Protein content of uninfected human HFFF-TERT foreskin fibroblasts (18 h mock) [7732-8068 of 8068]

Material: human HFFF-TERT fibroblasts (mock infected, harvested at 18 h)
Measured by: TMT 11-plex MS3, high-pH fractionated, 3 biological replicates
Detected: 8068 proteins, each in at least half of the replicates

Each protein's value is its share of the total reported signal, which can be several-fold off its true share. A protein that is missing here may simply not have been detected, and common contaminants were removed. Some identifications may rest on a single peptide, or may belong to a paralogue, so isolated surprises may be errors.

rank,gene,description,amount (ppm),seen in
7732,ZNF768,Zinc finger protein 768,4.1,3/3
7733,CD274,Programmed cell death 1 ligand 1,4.1,2/3
7734,ARVCF,Splicing regulator ARVCF,4.1,3/3
7735,MARS2,"Methionine--tRNA ligase, mitochondrial",4.1,2/3
7736,TCTN3,Tectonic-3,4.1,3/3
7737,REV3L,DNA polymerase zeta catalytic subunit,4.1,2/3
7738,PGPEP1,Pyroglutamyl-peptidase 1,4.1,2/3
7739,ZBED6,Zinc finger BED domain-containing protein 6,4.1,2/3
7740,MAP3K11,Mitogen-activated protein kinase kinase kinase 11,4.1,3/3
7741,EBAG9,Receptor-binding cancer antigen expressed on SiSo cells,4,2/3
7742,TXNL4B,Thioredoxin-like protein 4B,4,2/3
7743,CCNC,Cyclin-C,4,3/3
7744,RPP21,Ribonuclease P protein subunit p21,4,3/3
7745,CDK11A,Cyclin-dependent kinase 11A,4,2/3
7746,WDR83,WD repeat domain-containing protein 83,4,2/3
7747,NOS1AP,Carboxyl-terminal PDZ ligand of neuronal nitric oxide synthase protein,4,2/3
7748,EME1,Structure-specific endonuclease subunit EME1,4,2/3
7749,CDKN2B,Cyclin-dependent kinase 4 inhibitor B,4,2/3
7750,PRUNE2,Protein prune homolog 2,4,2/3
7751,BCLAF3,BCLAF1 and THRAP3 family member 3,4,2/3
7752,TRMT44,Probable tRNA (uracil-O(2)-)-methyltransferase,4,3/3
7753,COQ6,"Ubiquinone biosynthesis monooxygenase COQ6, mitochondrial",4,2/3
7754,BMPER,BMP-binding endothelial regulator protein,3.9,2/3
7755,ESCO2,N-acetyltransferase ESCO2,3.9,2/3
7756,CDC6,Cell division control protein 6 homolog,3.9,2/3
7757,ERCC6L2,DNA excision repair protein ERCC-6-like 2,3.9,2/3
7758,BTRC,F-box/WD repeat-containing protein 1A,3.9,3/3
7759,SKAP2,Src kinase-associated phosphoprotein 2,3.9,2/3
7760,STARD3NL,STARD3 N-terminal-like protein,3.9,3/3
7761,CHCHD7,Coiled-coil-helix-coiled-coil-helix domain-containing protein 7,3.9,3/3
7762,PDGFRL,Platelet-derived growth factor receptor-like protein,3.9,2/3
7763,SLC25A19,Mitochondrial thiamine pyrophosphate carrier,3.9,3/3
7764,RBM18,Probable RNA-binding protein 18,3.9,3/3
7765,TFAP2C,Transcription factor AP-2 gamma,3.8,2/3
7766,MEIS1,Homeobox protein Meis1,3.8,2/3
7767,FBXL8,F-box/LRR-repeat protein 8,3.8,2/3
7768,PECR,Peroxisomal trans-2-enoyl-CoA reductase,3.8,2/3
7769,THAP4,Peroxynitrite isomerase THAP4,3.8,2/3
7770,TRIM14,Tripartite motif-containing protein 14,3.8,2/3
7771,DISC1,Disrupted in schizophrenia 1 protein,3.8,2/3
7772,CLCN5,H(+)/Cl(-) exchange transporter 5,3.8,3/3
7773,ELF4,ETS-related transcription factor Elf-4,3.8,2/3
7774,HASPIN,Serine/threonine-protein kinase haspin,3.8,3/3
7775,STK32B,Serine/threonine-protein kinase 32B,3.8,2/3
7776,FBLN5,Fibulin-5,3.8,2/3
7777,DTWD2,tRNA-uridine aminocarboxypropyltransferase 2,3.8,2/3
7778,DTNA,Dystrobrevin alpha,3.8,2/3
7779,RGPD2,RANBP2-like and GRIP domain-containing protein 2,3.8,2/3
7780,LRP4,Low-density lipoprotein receptor-related protein 4,3.8,2/3
7781,GID4,Glucose-induced degradation protein 4 homolog,3.8,2/3
7782,CARD8,Caspase recruitment domain-containing protein 8,3.7,2/3
7783,SS18L1,Calcium-responsive transactivator,3.7,2/3
7784,STARD10,START domain-containing protein 10,3.7,2/3
7785,BMAL1,Basic helix-loop-helix ARNT-like protein 1,3.7,3/3
7786,ACSL6,Long-chain-fatty-acid--CoA ligase 6,3.7,2/3
7787,S1PR3,Sphingosine 1-phosphate receptor 3,3.7,2/3
7788,ATP7B,Copper-transporting ATPase 2,3.7,2/3
7789,TNFAIP1,BTB/POZ domain-containing adapter for CUL3-mediated RhoA degradation protein 2,3.7,2/3
7790,PNPLA2,Patatin-like phospholipase domain-containing protein 2,3.7,2/3
7791,AP5S1,AP-5 complex subunit sigma-1,3.7,2/3
7792,FANCB,Fanconi anemia group B protein,3.7,2/3
7793,CCN3,CCN family member 3,3.7,2/3
7794,IL10RB,Interleukin-10 receptor subunit beta,3.7,2/3
7795,ALKBH6,Probable RNA/DNA demethylase ALKBH6,3.7,2/3
7796,PATJ,InaD-like protein,3.7,2/3
7797,MKNK1,MAP kinase-interacting serine/threonine-protein kinase 1,3.7,2/3
7798,CCDC102B,Coiled-coil domain-containing protein 102B,3.6,2/3
7799,DGCR2,Integral membrane protein DGCR2/IDD,3.6,2/3
7800,RETREG2,Reticulophagy regulator 2,3.6,3/3
7801,MTFP1,Mitochondrial fission process protein 1,3.6,2/3
7802,LRP11,Low-density lipoprotein receptor-related protein 11,3.6,2/3
7803,ALPK1,Alpha-protein kinase 1,3.6,3/3
7804,EID2,EP300-interacting inhibitor of differentiation 2,3.6,3/3
7805,BTBD1,BTB/POZ domain-containing protein 1,3.6,2/3
7806,SPIN2B,Spindlin-2B,3.6,3/3
7807,SH3BP5,SH3 domain-binding protein 5,3.6,2/3
7808,RPP25L,Ribonuclease P protein subunit p25-like protein,3.6,3/3
7809,COP1,E3 ubiquitin-protein ligase COP1,3.6,3/3
7810,PCDHGA10,Protocadherin gamma-A10,3.6,2/3
7811,ZNF142,Zinc finger protein 142,3.6,2/3
7812,SNAP47,Synaptosomal-associated protein 47,3.5,2/3
7813,WASH6P,WAS protein family homolog 6,3.5,3/3
7814,RUNX3,Runt-related transcription factor 3,3.5,2/3
7815,PEX6,Peroxisomal ATPase PEX6,3.5,2/3
7816,DNAJC30,"DnaJ homolog subfamily C member 30, mitochondrial",3.5,2/3
7817,DNAJB5,DnaJ homolog subfamily B member 5,3.5,2/3
7818,CCDC85A,Coiled-coil domain-containing protein 85A,3.5,3/3
7819,SUV39H1,Histone-lysine N-methyltransferase SUV39H1,3.5,2/3
7820,PDF,"Peptide deformylase, mitochondrial",3.5,3/3
7821,TAF9B,Transcription initiation factor TFIID subunit 9B,3.5,2/3
7822,ANTKMT,Adenine nucleotide translocase lysine N-methyltransferase,3.4,2/3
7823,TAFAZZIN,Tafazzin,3.4,2/3
7824,TBC1D12,TBC1 domain family member 12,3.4,2/3
7825,ROMO1,Reactive oxygen species modulator 1,3.4,2/3
7826,POLE2,DNA polymerase epsilon subunit 2,3.4,2/3
7827,RAP2A,Ras-related protein Rap-2a,3.4,3/3
7828,ST3GAL2,"CMP-N-acetylneuraminate-beta-galactosamide-alpha-2,3-sialyltransferase 2",3.4,3/3
7829,SPATA2,Spermatogenesis-associated protein 2,3.4,2/3
7830,TEAD4,Transcriptional enhancer factor TEF-3,3.4,2/3
7831,TTC3,E3 ubiquitin-protein ligase TTC3,3.4,2/3
7832,CALHM2,Calcium homeostasis modulator protein 2,3.4,2/3
7833,PLCE1,"1-phosphatidylinositol 4,5-bisphosphate phosphodiesterase epsilon-1",3.3,2/3
7834,FAM89A,Protein FAM89A,3.3,3/3
7835,DOT1L,"Histone-lysine N-methyltransferase, H3 lysine-79 specific",3.3,3/3
7836,TYSND1,Peroxisomal leader peptide-processing protease,3.3,3/3
7837,SLC35B3,Adenosine 3'-phospho 5'-phosphosulfate transporter 2,3.3,3/3
7838,SAP30L,Histone deacetylase complex subunit SAP30L,3.3,2/3
7839,RUBCN,Run domain Beclin-1-interacting and cysteine-rich domain-containing protein,3.3,2/3
7840,C11orf96,Uncharacterized protein C11orf96,3.3,3/3
7841,ADAMTS2,A disintegrin and metalloproteinase with thrombospondin motifs 2,3.3,2/3
7842,MIS18BP1,Mis18-binding protein 1,3.3,2/3
7843,COQ10B,"Coenzyme Q-binding protein COQ10 homolog B, mitochondrial",3.3,2/3
7844,ZFP1,Zinc finger protein 1 homolog,3.3,2/3
7845,RXYLT1,Ribitol-5-phosphate xylosyltransferase 1,3.2,3/3
7846,TADA2A,Transcriptional adapter 2-alpha,3.2,3/3
7847,SPICE1,Spindle and centriole-associated protein 1,3.2,2/3
7848,AEBP2,Zinc finger protein AEBP2,3.2,2/3
7849,PIP4P2,"Type 2 phosphatidylinositol 4,5-bisphosphate 4-phosphatase",3.2,2/3
7850,TOB2,Protein Tob2,3.2,2/3
7851,OTUD5,OTU domain-containing protein 5,3.2,2/3
7852,CMTR2,Cap-specific mRNA (nucleoside-2'-O-)-methyltransferase 2,3.2,2/3
7853,RGMB,Repulsive guidance molecule B,3.2,2/3
7854,APBA3,Amyloid-beta A4 precursor protein-binding family A member 3,3.2,3/3
7855,BRI3BP,BRI3-binding protein,3.2,2/3
7856,LSM11,U7 snRNA-associated Sm-like protein LSm11,3.2,3/3
7857,RBM38,RNA-binding protein 38,3.2,2/3
7858,SMPDL3A,Cyclic GMP-AMP phosphodiesterase SMPDL3A,3.2,2/3
7859,TMEM9,Proton-transporting V-type ATPase complex assembly regulator TMEM9,3.2,2/3
7860,MRFAP1,MORF4 family-associated protein 1,3.1,3/3
7861,CNEP1R1,Nuclear envelope phosphatase-regulatory subunit 1,3.1,2/3
7862,DYRK2,Dual specificity tyrosine-phosphorylation-regulated kinase 2,3.1,2/3
7863,BDP1,Transcription factor TFIIIB component B'' homolog,3.1,2/3
7864,DKK3,Dickkopf-related protein 3,3.1,3/3
7865,DONSON,Protein downstream neighbor of Son,3.1,2/3
7866,HDAC8,Histone deacetylase 8,3.1,2/3
7867,AHI1,Jouberin,3.1,2/3
7868,FAM89B,Leucine repeat adapter protein 25,3.1,2/3
7869,PXMP2,Peroxisomal membrane protein 2,3,2/3
7870,LURAP1,Leucine rich adaptor protein 1,3,2/3
7871,CPZ,Carboxypeptidase Z,3,2/3
7872,TMEM98,Transmembrane protein 98,3,3/3
7873,UVSSA,UV-stimulated scaffold protein A,3,2/3
7874,MTRFR,Mitochondrial translation release factor in rescue,3,3/3
7875,BCAS4,Breast carcinoma-amplified sequence 4,3,2/3
7876,SLX4,Structure-specific endonuclease subunit SLX4,3,2/3
7877,PDGFC,Platelet-derived growth factor C,3,2/3
7878,BRMS1,Breast cancer metastasis-suppressor 1,3,2/3
7879,PTPDC1,Protein tyrosine phosphatase domain-containing protein 1,3,2/3
7880,OLFML2A,Olfactomedin-like protein 2A,3,2/3
7881,FZR1,Fizzy-related protein homolog,3,2/3
7882,DCLRE1C,Protein artemis,2.9,2/3
7883,ENPP2,Autotaxin,2.9,2/3
7884,TLE1,Transducin-like enhancer protein 1,2.9,2/3
7885,ZC3H12A,Endoribonuclease ZC3H12A,2.9,2/3
7886,GANC,Neutral alpha-glucosidase C,2.9,3/3
7887,CRY1,Cryptochrome-1,2.9,2/3
7888,TPPP,Tubulin polymerization-promoting protein,2.9,2/3
7889,REEP6,Receptor expression-enhancing protein 6,2.9,2/3
7890,RBM41,RNA-binding protein 41,2.9,2/3
7891,MARCHF7,E3 ubiquitin-protein ligase MARCHF7,2.9,2/3
7892,SLC27A3,Long-chain fatty acid transport protein 3,2.9,2/3
7893,PNMA2,Paraneoplastic antigen Ma2,2.9,2/3
7894,FCSK,L-fucose kinase,2.9,3/3
7895,CIAO2A,Cytosolic iron-sulfur assembly component 2A,2.9,2/3
7896,COX16,"Cytochrome c oxidase assembly protein COX16 homolog, mitochondrial",2.8,2/3
7897,CBARP,Voltage-dependent calcium channel beta subunit-associated regulatory protein,2.8,2/3
7898,B9D1,B9 domain-containing protein 1,2.8,2/3
7899,C2CD3,C2 domain-containing protein 3,2.8,3/3
7900,ITFG2,KICSTOR complex protein ITFG2,2.8,3/3
7901,USP6NL,USP6 N-terminal-like protein,2.8,2/3
7902,ETV3,ETS translocation variant 3,2.8,2/3
7903,MEF2A,Myocyte-specific enhancer factor 2A,2.8,2/3
7904,TARBP1,tRNA (guanosine(18)-2'-O)-methyltransferase TARBP1,2.8,2/3
7905,COMP,Cartilage oligomeric matrix protein,2.8,3/3
7906,MCM10,Protein MCM10 homolog,2.7,2/3
7907,KLHL36,Kelch-like protein 36,2.7,3/3
7908,ZNF593,Zinc finger protein 593,2.7,2/3
7909,MFAP2,Microfibrillar-associated protein 2,2.7,2/3
7910,RNF135,E3 ubiquitin-protein ligase RNF135,2.7,2/3
7911,ATF6B,Cyclic AMP-dependent transcription factor ATF-6 beta,2.7,2/3
7912,KIAA0753,Protein moonraker,2.6,2/3
7913,FIZ1,Flt3-interacting zinc finger protein 1,2.6,2/3
7914,SMCR8,Guanine nucleotide exchange protein SMCR8,2.6,2/3
7915,SCOC,Short coiled-coil protein,2.6,2/3
7916,TMEM161A,Transmembrane protein 161A,2.6,2/3
7917,MON1B,Vacuolar fusion protein MON1 homolog B,2.6,2/3
7918,CAPN15,Calpain-15,2.6,2/3
7919,SWI5,DNA repair protein SWI5 homolog,2.6,2/3
7920,ALG12,"Dol-P-Man:Man(7)GlcNAc(2)-PP-Dol alpha-1,6-mannosyltransferase",2.6,2/3
7921,PMS2CL,Protein PMS2CL,2.6,2/3
7922,IDS,Iduronate 2-sulfatase,2.6,3/3
7923,STRADA,STE20-related kinase adapter protein alpha,2.6,2/3
7924,TMEM128,Transmembrane protein 128,2.6,2/3
7925,NPRL2,GATOR1 complex protein NPRL2,2.6,2/3
7926,FAM43A,Protein FAM43A,2.5,2/3
7927,MCC,Colorectal mutant cancer protein,2.5,2/3
7928,FBXL19,F-box/LRR-repeat protein 19,2.5,3/3
7929,MAD2L2,Mitotic spindle assembly checkpoint protein MAD2B,2.5,3/3
7930,RNF170,E3 ubiquitin-protein ligase RNF170,2.5,2/3
7931,DCAF10,DDB1- and CUL4-associated factor 10,2.5,3/3
7932,DUSP19,Dual specificity protein phosphatase 19,2.5,2/3
7933,EZH1,Histone-lysine N-methyltransferase EZH1,2.5,2/3
7934,APEX2,DNA-(apurinic or apyrimidinic site) endonuclease 2,2.5,2/3
7935,CTDSPL,CTD small phosphatase-like protein,2.4,3/3
7936,INO80C,INO80 complex subunit C,2.4,2/3
7937,CYP2U1,Cytochrome P450 2U1,2.4,2/3
7938,SFMBT1,Scm-like with four MBT domains protein 1,2.4,2/3
7939,ANKRD16,Ankyrin repeat domain-containing protein 16,2.4,2/3
7940,ARL13B,ADP-ribosylation factor-like protein 13B,2.4,2/3
7941,MAP2K5,Dual specificity mitogen-activated protein kinase kinase 5,2.4,2/3
7942,ZBTB8A,Zinc finger and BTB domain-containing protein 8A,2.4,2/3
7943,ARF1,ADP-ribosylation factor 1,2.4,2/3
7944,ANO8,Anoctamin-8,2.4,2/3
7945,EREG,Proepiregulin,2.4,2/3
7946,PHKA1,"Phosphorylase b kinase regulatory subunit alpha, skeletal muscle isoform",2.3,2/3
7947,C1orf226,Uncharacterized protein C1orf226,2.3,2/3
7948,EGR1,Early growth response protein 1,2.3,3/3
7949,FAM50B,Protein FAM50B,2.3,2/3
7950,B3GALNT2,"UDP-GalNAc:beta-1,3-N-acetylgalactosaminyltransferase 2",2.3,2/3
7951,SLC6A9,Sodium- and chloride-dependent glycine transporter 1,2.3,2/3
7952,ZNF507,Zinc finger protein 507,2.3,2/3
7953,MKRN4P,Putative E3 ubiquitin-protein ligase makorin-4,2.3,2/3
7954,COX15,Heme A synthase COX15,2.3,2/3
7955,SNAPC4,snRNA-activating protein complex subunit 4,2.2,2/3
7956,MAFK,Transcription factor MafK,2.2,2/3
7957,DHRS3,Short-chain dehydrogenase/reductase 3,2.2,2/3
7958,GCNT4,"Beta-1,3-galactosyl-O-glycosyl-glycoprotein beta-1,6-N-acetylglucosaminyltransferase 4",2.2,2/3
7959,SNX16,Sorting nexin-16,2.2,2/3
7960,SNPH,Syntaphilin,2.2,2/3
7961,ASB3,Ankyrin repeat and SOCS box protein 3,2.2,2/3
7962,PPP2R3C,Serine/threonine-protein phosphatase 2A regulatory subunit B'' subunit gamma,2.2,2/3
7963,C8orf82,UPF0598 protein C8orf82,2.2,2/3
7964,MTO1,"5-taurinomethyluridine-[tRNA] synthase subunit MTO1, mitochondrial",2.2,2/3
7965,RFXANK,DNA-binding protein RFXANK,2.2,2/3
7966,INTS5,Integrator complex subunit 5,2.2,2/3
7967,RETREG3,Reticulophagy regulator 3,2.2,2/3
7968,PAPOLG,Poly(A) polymerase gamma,2.2,3/3
7969,DESI1,Desumoylating isopeptidase 1,2.1,2/3
7970,ADAMTS15,A disintegrin and metalloproteinase with thrombospondin motifs 15,2.1,2/3
7971,TIGD2,Tigger transposable element-derived protein 2,2.1,2/3
7972,ZFP36,mRNA decay activator protein ZFP36,2.1,3/3
7973,CDC45,Cell division control protein 45 homolog,2.1,2/3
7974,CDK14,Cyclin-dependent kinase 14,2.1,2/3
7975,CHST12,Carbohydrate sulfotransferase 12,2.1,2/3
7976,GFPT2,Glutamine--fructose-6-phosphate aminotransferase [isomerizing] 2,2.1,2/3
7977,PPP1R15B,Protein phosphatase 1 regulatory subunit 15B,2.1,3/3
7978,WDR54,WD repeat-containing protein 54,2,2/3
7979,LDAF1,Lipid droplet assembly factor 1,2,2/3
7980,ATG13,Autophagy-related protein 13,2,2/3
7981,RAD51,DNA repair protein RAD51 homolog 1,2,2/3
7982,ASNSD1,Asparagine synthetase domain-containing protein 1,2,2/3
7983,HFE,Hereditary hemochromatosis protein,2,2/3
7984,FBXO2,F-box only protein 2,2,2/3
7985,SVIP,Small VCP/p97-interacting protein,2,2/3
7986,PPP1R13B,Apoptosis-stimulating of p53 protein 1,2,2/3
7987,NDUFAF3,NADH dehydrogenase [ubiquinone] 1 alpha subcomplex assembly factor 3,2,2/3
7988,ENGASE,Cytosolic endo-beta-N-acetylglucosaminidase,2,2/3
7989,CARNMT1,Carnosine N-methyltransferase,2,2/3
7990,ZNF93,Zinc finger protein 93,2,3/3
7991,SSH2,Protein phosphatase Slingshot homolog 2,2,2/3
7992,ZNF414,Zinc finger protein 414,1.9,2/3
7993,SATB2,DNA-binding protein SATB2,1.9,2/3
7994,CABLES2,CDK5 and ABL1 enzyme substrate 2,1.9,2/3
7995,GABPB2,GA-binding protein subunit beta-2,1.9,2/3
7996,FXN,"Frataxin, mitochondrial",1.9,2/3
7997,ZC3H8,Zinc finger CCCH domain-containing protein 8,1.9,2/3
7998,TMEM126B,"Complex I assembly factor TMEM126B, mitochondrial",1.9,2/3
7999,PTPN18,Tyrosine-protein phosphatase non-receptor type 18,1.8,2/3
8000,DAPK1,Death-associated protein kinase 1,1.8,2/3
8001,FAM219B,Protein FAM219B,1.8,2/3
8002,IRX5,Iroquois-class homeodomain protein IRX-5,1.8,2/3
8003,THEMIS2,Protein THEMIS2,1.8,2/3
8004,PDE4D,"3',5'-cyclic-AMP phosphodiesterase 4D",1.8,2/3
8005,GPAM,"Glycerol-3-phosphate acyltransferase 1, mitochondrial",1.8,2/3
8006,DNAJB9,DnaJ homolog subfamily B member 9,1.7,2/3
8007,PEX2,Peroxisome biogenesis factor 2,1.7,2/3
8008,LCORL,Ligand-dependent nuclear receptor corepressor-like protein,1.6,2/3
8009,MAPKAPK5,MAP kinase-activated protein kinase 5,1.6,2/3
8010,TEK,Angiopoietin-1 receptor,1.6,2/3
8011,VSIG10,V-set and immunoglobulin domain-containing protein 10,1.6,2/3
8012,LAGE3,EKC/KEOPS complex subunit LAGE3,1.6,2/3
8013,TIFA,TRAF-interacting protein with FHA domain-containing protein A,1.6,2/3
8014,ATP6V1G2,V-type proton ATPase subunit G 2,1.6,2/3
8015,POP5,Ribonuclease P/MRP protein subunit POP5,1.6,2/3
8016,TMCC1,Transmembrane and coiled-coil domains protein 1,1.5,2/3
8017,SGO1,Shugoshin 1,1.5,2/3
8018,RNF138,E3 ubiquitin-protein ligase RNF138,1.5,2/3
8019,APOBEC3D,DNA dC->dU-editing enzyme APOBEC-3D,1.5,2/3
8020,JAK2,Tyrosine-protein kinase JAK2,1.5,2/3
8021,C4orf46,Renal cancer differentiation gene 1 protein,1.5,2/3
8022,PASK,PAS domain-containing serine/threonine-protein kinase,1.5,2/3
8023,B3GNT9,"UDP-GlcNAc:betaGal beta-1,3-N-acetylglucosaminyltransferase 9",1.4,2/3
8024,MYNN,Myoneurin,1.4,2/3
8025,PPTC7,Protein phosphatase PTC7 homolog,1.4,2/3
8026,PHLPP2,PH domain leucine-rich repeat-containing protein phosphatase 2,1.4,2/3
8027,ARHGEF3,Rho guanine nucleotide exchange factor 3,1.4,2/3
8028,ZDHHC18,Palmitoyltransferase ZDHHC18,1.4,2/3
8029,MLLT6,Protein AF-17,1.4,2/3
8030,PLEKHA8,Pleckstrin homology domain-containing family A member 8,1.3,2/3
8031,ZNF267,Zinc finger protein 267,1.3,2/3
8032,RARB,Retinoic acid receptor beta,1.3,2/3
8033,ACP6,Lysophosphatidic acid phosphatase type 6,1.3,2/3
8034,ADAM19,Disintegrin and metalloproteinase domain-containing protein 19,1.3,2/3
8035,CDCP1,CUB domain-containing protein 1,1.3,2/3
8036,ARNT2,Aryl hydrocarbon receptor nuclear translocator 2,1.3,2/3
8037,RNF10,E3 ubiquitin-protein ligase RNF10,1.2,2/3
8038,ZNF286B,Putative zinc finger protein 286B,1.2,2/3
8039,PGS1,"CDP-diacylglycerol--glycerol-3-phosphate 3-phosphatidyltransferase, mitochondrial",1.2,2/3
8040,RGS17,Regulator of G-protein signaling 17,1.2,2/3
8041,ZNF771,Zinc finger protein 771,1.2,2/3
8042,POLG2,DNA polymerase subunit gamma-2,1.2,2/3
8043,NR2C1,Nuclear receptor subfamily 2 group C member 1,1.2,2/3
8044,TXNDC11,Thioredoxin domain-containing protein 11,1.2,2/3
8045,RARA,Retinoic acid receptor alpha,1.2,2/3
8046,MAN2A2,Alpha-mannosidase 2x,1.1,2/3
8047,FAM169A,Soluble lamin-associated protein of 75 kDa,1.1,2/3
8048,TOPORS,E3 ubiquitin-protein ligase Topors,1.1,2/3
8049,ID3,DNA-binding protein inhibitor ID-3,1.1,3/3
8050,ZNF808,Zinc finger protein 808,1.1,2/3
8051,MTARC1,Mitochondrial amidoxime-reducing component 1,1,2/3
8052,ARHGAP6,Rho GTPase-activating protein 6,1,2/3
8053,ABCC10,ATP-binding cassette sub-family C member 10,1,2/3
8054,ADCY7,Adenylate cyclase type 7,1,2/3
8055,CSAD,Cysteine sulfinic acid decarboxylase,0.98,2/3
8056,NCOA1,Nuclear receptor coactivator 1,0.93,2/3
8057,RAD51D,DNA repair protein RAD51 homolog 4,0.92,2/3
8058,TRAF4,TNF receptor-associated factor 4,0.88,2/3
8059,RPP14,Ribonuclease P protein subunit p14,0.87,2/3
8060,TET2,Methylcytosine dioxygenase TET2,0.85,2/3
8061,YIPF6,Protein YIPF6,0.84,2/3
8062,AKAP5,A-kinase anchor protein 5,0.8,2/3
8063,SNAPC3,snRNA-activating protein complex subunit 3,0.78,2/3
8064,NARF,Nuclear prelamin A recognition factor,0.78,2/3
8065,NCALD,Neurocalcin-delta,0.71,2/3
8066,FBXL2,F-box/LRR-repeat protein 2,0.62,2/3
8067,SPHK1,Sphingosine kinase 1,0.6,2/3
8068,DUSP1,Dual specificity protein phosphatase 1,0.52,2/3